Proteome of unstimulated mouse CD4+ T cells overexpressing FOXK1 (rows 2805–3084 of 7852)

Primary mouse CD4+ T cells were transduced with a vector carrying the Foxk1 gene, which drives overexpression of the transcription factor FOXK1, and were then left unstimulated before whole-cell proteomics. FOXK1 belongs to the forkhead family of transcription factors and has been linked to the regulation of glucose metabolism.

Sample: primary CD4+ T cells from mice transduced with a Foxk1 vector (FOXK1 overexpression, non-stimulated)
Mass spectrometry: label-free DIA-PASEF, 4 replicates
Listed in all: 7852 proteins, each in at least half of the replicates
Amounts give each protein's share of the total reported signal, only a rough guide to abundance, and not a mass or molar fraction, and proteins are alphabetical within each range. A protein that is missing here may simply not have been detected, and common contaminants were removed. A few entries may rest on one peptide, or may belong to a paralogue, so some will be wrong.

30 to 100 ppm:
1700037H04Rik, RIKEN cDNA 1700037H04 gene
Aarsd1, Alanyl-tRNA editing protein Aarsd1
Abhd12, Lysophosphatidylserine lipase ABHD12
Acot2, Acyl-coenzyme A thioesterase 2, mitochondrial
Actr10, Actin-related protein 10
Ahcyl2, S-adenosylhomocysteine hydrolase-like 2
Ahsa2, Activator of 90 kDa heat shock protein ATPase homolog 2
Akr1e2, 1,5-anhydro-D-fructose reductase
Anapc1, Anaphase-promoting complex subunit 1
Anapc2, Anaphase-promoting complex subunit 2
Ankrd52, Serine/threonine-protein phosphatase 6 regulatory ankyrin repeat subunit C
Ap3s1, AP-3 complex subunit sigma-1
Apip, Methylthioribulose-1-phosphate dehydratase
Apob, Apolipoprotein B-100
Arl5c, ADP-ribosylation factor-like protein 5C
Asah1, Acid ceramidase
Atp13a1, Endoplasmic reticulum transmembrane helix translocase
Bcl2l1, Bcl-2-like protein 1
Birc5, Baculoviral IAP repeat-containing protein 5
Bles03, UPF0696 protein C11orf68 homolog
Bola2, BolA-like protein 2
Brcc3, Lys-63-specific deubiquitinase BRCC36
Bst2, Bone marrow stromal antigen 2
Btaf1, B-TFIID TATA-box binding protein associated factor 1
Bub1b, Mitotic checkpoint serine/threonine-protein kinase BUB1 beta
Cand2, Cullin-associated NEDD8-dissociated protein 2
Ccdc86, Coiled-coil domain-containing protein 86
Ccdc93, Coiled-coil domain-containing protein 93
Ccnk, Cyclin-K
Cd84, CD84 antigen
Cdan1, Codanin-1
Cdc123, Translation initiation factor eIF2 assembly protein
Cdc23, Cell division cycle protein 23 homolog
Cdk4, Cyclin-dependent kinase 4
Cebpz, CCAAT/enhancer binding protein zeta
Cenpc, Centromere protein C
Cers5, Ceramide synthase 5
Clasp2, CLIP-associating protein 2
Cmc2, COX assembly mitochondrial protein 2 homolog
Cmss1, Protein CMSS1
Cnot2, CCR4-NOT transcription complex subunit 2
Coasy, Bifunctional coenzyme A synthase
Copz1, Coatomer subunit zeta-1
Cpt2, Carnitine O-palmitoyltransferase 2, mitochondrial
Crnkl1, Crooked neck-like protein 1
Ctc1, CST complex subunit CTC1
Ctr9, RNA polymerase-associated protein CTR9 homolog
Ctss, Cathepsin S
Cyth4, Cytohesin-4
Dcaf1, DDB1- and CUL4-associated factor 1
Ddb2, DNA damage-binding protein 2
Dgkz, Diacylglycerol kinase
Dhcr24, Delta(24)-sterol reductase
Dhrs7b, Dehydrogenase/reductase SDR family member 7B
Dhx29, ATP-dependent RNA helicase DHX29
Dip2b, Disco-interacting protein 2 homolog B
Dmap1, DNA methyltransferase 1-associated protein 1
Dpp9, Dipeptidyl peptidase 9
Dvl2, Segment polarity protein dishevelled homolog DVL-2
Dynlt1, Dynein light chain Tctex-type 1
Efl1, Elongation factor-like GTPase 1
Efr3a, EFR3 homolog A
Eif2ak2, Interferon-induced, double-stranded RNA-activated protein kinase
Eif4enif1, Eukaryotic translation initiation factor 4E transporter
Eipr1, EARP and GARP complex-interacting protein 1
Elf1, ETS-related transcription factor Elf-1
Eloa, Elongin-A
Emc10, ER membrane protein complex subunit 10
Emc7, Endoplasmic reticulum membrane protein complex subunit 7
Epb41, Protein 4.1
Ercc3, General transcription and DNA repair factor IIH helicase/translocase subunit XPB
Erlin2, Erlin-2
Exoc2, Exocyst complex component 2
Exoc4, Exocyst complex component 4
Exoc6, Exocyst complex component
Eya3, Eyes absent homolog
Ezh2, Histone-lysine N-methyltransferase EZH2
Fam136a, Protein FAM136A
Fam76b, Protein FAM76B
Fbxw11, F-box/WD repeat-containing protein 11
Fgd3, FYVE, RhoGEF and PH domain containing 3
Fgfr1op2, FGFR1 oncogene partner 2 homolog
Fgg, Fibrinogen gamma chain
Frmd8, FERM domain-containing protein 8
Gale, UDP-glucose 4-epimerase
Gba1, Lysosomal acid glucosylceramidase
Gbp10, Guanylate-binding protein 10
Gcat, 2-amino-3-ketobutyrate coenzyme A ligase, mitochondrial
Gcsh, Glycine cleavage system H protein, mitochondrial
Gemin2, Gem-associated protein 2
Get4, Golgi to ER traffic protein 4 homolog
Ggct, Gamma-glutamylcyclotransferase
Gigyf2, GRB10-interacting GYF protein 2
Glb1, Beta-galactosidase
Gmip, GEM-interacting protein
Gosr2, Golgi SNAP receptor complex member 2
Grk6, G protein-coupled receptor kinase
Gss, Glutathione synthetase
Gstk1, Glutathione S-transferase kappa 1
Guk1, Guanylate kinase
H2-M3, Histocompatibility 2, M region locus 3
H2-T23, H-2 class I histocompatibility antigen, D-37 alpha chain
Heatr3, HEAT repeat-containing protein 3
Hgs, Hepatocyte growth factor-regulated tyrosine kinase substrate
Hmgcl, Hydroxymethylglutaryl-CoA lyase, mitochondrial
Htt, Huntingtin
Hus1, Checkpoint protein HUS1
Idh1, Isocitrate dehydrogenase [NADP] cytoplasmic
Ifi203, Interferon activated gene 203
Ifngr1, Interferon gamma receptor 1
Igf2, Insulin-like growth factor 2
Igf2bp3, Insulin-like growth factor 2 mRNA-binding protein 3
Inpp1, Inositol polyphosphate 1-phosphatase
Inpp5b, Type II inositol 1,4,5-trisphosphate 5-phosphatase
Ints4, Integrator complex subunit 4
Ipcef1, Interactor protein for cytohesin exchange factors 1
Itga4, Integrin alpha-4
Itgav, Integrin alpha-V
Jak1, Tyrosine-protein kinase
Kdm3b, Lysine-specific demethylase 3B
Kdsr, 3-ketodihydrosphingosine reductase
Kif20a, Kinesin-like protein KIF20A
Klc4, Kinesin light chain 4
Kpna6, Importin subunit alpha-7
Kri1, Protein KRI1 homolog
Ktn1, Kinectin 1
Lactb, Serine beta-lactamase-like protein LACTB, mitochondrial
Lcmt1, Leucine carboxyl methyltransferase 1
Lgals9, Galectin-9
Lmna, Prelamin-A/C
Mad1l1, Mitotic spindle assembly checkpoint protein MAD1
Man2a1, Alpha-mannosidase 2
Marcksl1, MARCKS-related protein
Mavs, Mitochondrial antiviral-signaling protein
Mbd1, Methyl-CpG-binding domain protein 1
Mepce, 7SK snRNA methylphosphate capping enzyme
Metap2, Methionine aminopeptidase 2
Micos10, MICOS complex subunit Mic10
Mpp1, 55 kDa erythrocyte membrane protein
Mrpl16, Large ribosomal subunit protein uL16m
Mrpl17, Large ribosomal subunit protein bL17m
Mrpl48, Mitochondrial ribosomal protein L48
Mrpl50, Large ribosomal subunit protein mL50
Mrpl53, Large ribosomal subunit protein mL53
Mrps17, Small ribosomal subunit protein uS17m
Mrps18b, Small ribosomal subunit protein mS40
Mrps24, Small ribosomal subunit protein uS3m
Mrps31, Small ribosomal subunit protein mS31
Mrps35, Small ribosomal subunit protein mS35
Ms4a4b, Chandra protein
Myl12b, Myosin regulatory light chain 12B
Naa35, N-alpha-acetyltransferase 35, NatC auxiliary subunit
Naa40, N-alpha-acetyltransferase 40
Naga, Alpha-N-acetylgalactosaminidase
Nat2, Arylamine N-acetyltransferase 2
Naxd, ATP-dependent (S)-NAD(P)H-hydrate dehydratase
Ncapg2, Condensin-2 complex subunit G2
Ncln, BOS complex subunit NCLN
Ndc1, Nucleoporin NDC1
Nek9, Serine/threonine-protein kinase Nek9
Nelfe, Negative elongation factor E
Nemf, Ribosome quality control complex subunit NEMF
Nfatc1, Nuclear factor of activated T cells, cytoplasmic, calcineurin dependent 1
Nit2, Omega-amidase NIT2
Nop9, Nucleolar protein 9
Nrbp1, Nuclear receptor-binding protein
Nsmce4a, Non-structural maintenance of chromosomes element 4
Nudt2, Bis(5'-nucleosyl)-tetraphosphatase [asymmetrical]
Nudt9, ADP-ribose pyrophosphatase, mitochondrial
Nup188, Nucleoporin NUP188
Osbp, Oxysterol-binding protein 1
Otud4, OTU domain-containing protein 4
Otud6b, Deubiquitinase OTUD6B
Parg, poly(ADP-ribose) glycohydrolase
Pbrm1, Polybromo 1
Pde12, 2',5'-phosphodiesterase 12
Pdk1, [Pyruvate dehydrogenase (acetyl-transferring)] kinase isozyme 1, mitochondrial
Pdxp, Chronophin
Pef1, Peflin
Pelo, Protein pelota homolog
Phf2, Lysine-specific demethylase PHF2
Phf3, PHD finger protein 3
Pias1, E3 SUMO-protein ligase PIAS1
Pigk, GPI-anchor transamidase
Pik3cd, phosphatidylinositol-4,5-bisphosphate 3-kinase
Pip4k2c, Phosphatidylinositol 5-phosphate 4-kinase type-2 gamma
Polr1c, DNA-directed RNA polymerases I and III subunit RPAC1
Polr1e, DNA-directed RNA polymerase I subunit RPA49
Pou2f2, POU domain, class 2, transcription factor 2
Ppcs, Phosphopantothenate--cysteine ligase
Ppil3, Peptidyl-prolyl cis-trans isomerase-like 3
Ppp1r2, Protein phosphatase inhibitor 2
Prcc, Papillary Renal Cell carcinoma (Translocation-associated)
Prkar2a, Protein kinase, cAMP dependent regulatory, type II alpha
Prp4k, Serine/threonine-protein kinase PRP4 homolog
Prpf38b, Pre-mRNA-splicing factor 38B
Psen1, Presenilin-1
Psmg4, Proteasome assembly chaperone 4
Pzp, Pregnancy zone protein
Rab43, Ras-related protein Rab-43
Rap2b, Ras-related protein Rap-2b
Raph1, Ras association (RalGDS/AF-6) and pleckstrin homology domains 1
Rars2, Probable arginine--tRNA ligase, mitochondrial
Rbm27, RNA-binding protein 27
Rbm5, RNA-binding protein 5
Rcn2, Reticulocalbin-2
Rexo4, RNA exonuclease 4
Rhot1, Mitochondrial Rho GTPase 1
Rin3, Ras and Rab interactor 3
Rnf40, E3 ubiquitin-protein ligase BRE1B
Rpp25l, Ribonuclease P protein subunit p25-like protein
Rragc, Ras-related GTP-binding protein C
Sap30bp, SAP30-binding protein
Sbno1, Sbno1 protein
Scfd1, Sec1 family domain-containing protein 1
Setd3, Actin-histidine N-methyltransferase
Slc25a22, Mitochondrial glutamate carrier 1
Slc25a24, Mitochondrial adenyl nucleotide antiporter SLC25A24
Slc39a7, Zinc transporter SLC39A7
Slc7a1, High affinity cationic amino acid transporter 1
Slx9, Ribosome biogenesis protein SLX9 homolog
Smpd4, Sphingomyelin phosphodiesterase 4
Smyd5, Protein-lysine N-trimethyltransferase SMYD5
Snx9, Sorting nexin-9
Spc25, Kinetochore protein Spc25
Sptlc1, Serine palmitoyltransferase 1
Ssbp3, Single-stranded DNA-binding protein 3
Strip1, Striatin-interacting protein 1
Strn4, Striatin-4
Surf6, Surfeit locus protein 6
Suv39h1, Histone-lysine N-methyltransferase
Syne3, Nesprin-3
Synj2bp, Synaptojanin-2-binding protein
Tbc1d10a, TBC1 domain family member 10A
Tcirg1, V-type proton ATPase subunit a
Terf2, Telomeric repeat-binding factor 2
Tex10, Testis-expressed protein 10
Tfeb, Transcription factor EB
Tgfb1, Transforming growth factor beta-1 proprotein
Thoc2, THO complex subunit 2
Thoc5, THO complex 5
Thoc7, THO complex subunit 7 homolog
Tia1, Cytotoxic granule associated RNA binding protein TIA1
Tle3, Transducin-like enhancer protein 3
Tmed3, Transmembrane emp24 domain-containing protein 3
Tmem160, Transmembrane protein 160
Tmsb15l, Thymosin beta 15b like
Tnfaip8, Tumor necrosis factor alpha-induced protein 8
Tnpo2, Transportin 2 (importin 3, karyopherin beta 2b)
Toe1, Target of EGR1 protein 1
Tp53bp1, TP53-binding protein 1
Tradd, Tumor necrosis factor receptor type 1-associated DEATH domain protein
Trappc5, Trafficking protein particle complex subunit 5
Trmt61a, tRNA (adenine(58)-N(1))-methyltransferase catalytic subunit TRMT61A
Tsr2, Pre-rRNA-processing protein TSR2 homolog
Tssc4, U5 small nuclear ribonucleoprotein TSSC4
Twf1, Twinfilin-1
Ube2g1, Ubiquitin-conjugating enzyme E2 G1
Ubfd1, Ubiquitin domain-containing protein UBFD1
Ubxn4, UBX domain protein 4
Ufl1, E3 UFM1-protein ligase 1
Uqcc2, Ubiquinol-cytochrome c reductase complex assembly factor 2
Usp8, Ubiquitin carboxyl-terminal hydrolase 8
Utp20, UTP20 small subunit processome component
Vcl, Vinculin
Vps45, Vacuolar protein sorting-associated protein 45
Wbp4, WW domain-binding protein 4
Wdr26, WD repeat domain 26
Wdr6, tRNA (34-2'-O)-methyltransferase regulator WDR6
Yars2, Tyrosine--tRNA ligase, mitochondrial
Zc3hc1, Zinc finger C3HC-type protein 1
Zfand6, AN1-type zinc finger protein 6
Zfp384, Zinc finger protein 384
Zmat2, Zinc finger matrin-type protein 2
Zmiz1, Zinc finger MIZ domain-containing protein 1
Znf22, Zinc finger protein 22
Znf326, DBIRD complex subunit ZNF326
Znf622, Cytoplasmic 60S subunit biogenesis factor ZNF622
Znf830, Zinc finger protein 830
Zwint, Outer kinetochore KNL1 complex subunit ZWINT